Title: PAIP1 N-terminal proteoform versus full-length PAIP1: Virotrap interactomes in human HEK293T cells

PAIP1 binds poly(A)-binding protein and stimulates translation of polyadenylated mRNAs. The canonical protein and a shorter N-terminal proteoform were each fused to the HIV-1 GAG protein and expressed in HEK293T cells. Their partners are packed into virus-like particles that bud into the medium, and these were captured through a FLAG-tagged VSV-G envelope protein to compare the two baits.

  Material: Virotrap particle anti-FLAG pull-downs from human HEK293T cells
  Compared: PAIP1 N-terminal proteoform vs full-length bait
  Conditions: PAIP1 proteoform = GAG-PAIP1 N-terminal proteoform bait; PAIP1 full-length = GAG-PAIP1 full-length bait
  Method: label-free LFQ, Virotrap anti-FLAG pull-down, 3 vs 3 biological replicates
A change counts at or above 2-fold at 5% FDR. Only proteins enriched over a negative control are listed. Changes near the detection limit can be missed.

Of 547 proteins tested, none was higher and 2 lower in “PAIP1 proteoform” than in “PAIP1 full-length”.

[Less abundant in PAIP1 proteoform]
  VCP (Transitional endoplasmic reticulum ATPase)	74-fold, 2/2 agree, q=0.0001
  DNAJB6 (DnaJ homolog subfamily B member 6)	2.5-fold, 3/3 agree, q=0.02

Two partners pass the test, and both are reduced with the proteoform. The largest difference is the segregase VCP (p97), which is strongly enriched with full-length PAIP1 but much lower with the proteoform. The co-chaperone DNAJB6 is also lower.